supt5h, Transcription elongation factor SPT5, Danio rerio

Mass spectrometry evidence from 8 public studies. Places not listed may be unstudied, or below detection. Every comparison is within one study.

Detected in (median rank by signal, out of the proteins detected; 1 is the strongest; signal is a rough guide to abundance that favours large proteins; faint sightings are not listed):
embryo — #1600 of 5700 (2 studies, 1500 to 1600)
sperm — #1500 of 4700 (1 study)
PAC2 cells — #1900 of 6400 (1 study)
endothelial cells — #1300 of 2000 (1 study)
larval trunk — #2300 of 5700 (1 study)
atrium — #2300 of 5300 (1 study)
ventricle — #2400 of 5000 (1 study)
liver — #3300 of 5200 (1 study)

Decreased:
day 28 (late stationary phase) vs day 4 (early exponential phase) — zebrafish PAC2 embryonic cell line cultured cells — 1.5× (n=3)